ENPP1 (Ectonucleotide pyrophosphatase/phosphodiesterase family member 1), Macaca mulatta

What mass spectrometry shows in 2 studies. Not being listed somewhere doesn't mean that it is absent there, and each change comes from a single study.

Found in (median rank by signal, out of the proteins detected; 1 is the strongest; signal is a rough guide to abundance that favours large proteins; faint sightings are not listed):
- pancreas	#1100 of 5300 (1 study)
- aortic arch	#1300 of 4800 (1 study)
- liver	#1300 of 4900 (1 study)
- uterus	#1400 of 4800 (1 study)
- carotid artery	#1600 of 4500 (1 study)
- adrenal gland	#2800 of 7100 (1 study)
- kidney	#2600 of 5900 (1 study)
- fallopian tube	#3400 of 6400 (1 study)
- stomach	#3700 of 6600 (1 study)
- spleen	#4200 of 6400 (1 study)
- pituitary gland	#4600 of 7200 (1 study)

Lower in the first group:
- gestation day 110 vs day 85 [albumin-depleted amniotic fluid from pregnant rhesus macaques]: 1.7x (n=7)
- gestation day 135 vs day 85 [albumin-depleted amniotic fluid from pregnant rhesus macaques]: 1.7x (n=7)
- elderly (23-27 years) vs young adult (7-8 years) [aortic arch of female rhesus macaques]: 2.1x (n=4)